Title: Gallus gallus MRPS10, Ribosomal_S10 domain-containing protein [E1C1Y5]

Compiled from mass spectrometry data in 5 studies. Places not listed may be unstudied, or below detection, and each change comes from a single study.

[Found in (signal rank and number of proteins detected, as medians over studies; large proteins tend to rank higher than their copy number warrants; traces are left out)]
  chondrogenic micromass culture [#1700 of 5900 (1 study)]
  midbrain [#2000 of 5800 (1 study)]
  liver [#2200 of 5300 (1 study)]
  DT40 cells [#2400 of 6100 (1 study)]

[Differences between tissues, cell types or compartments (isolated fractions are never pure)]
  migrasomes (trypsin) vs cell body, in Gallus gallus embryo cells: 2.3-fold higher (n=2)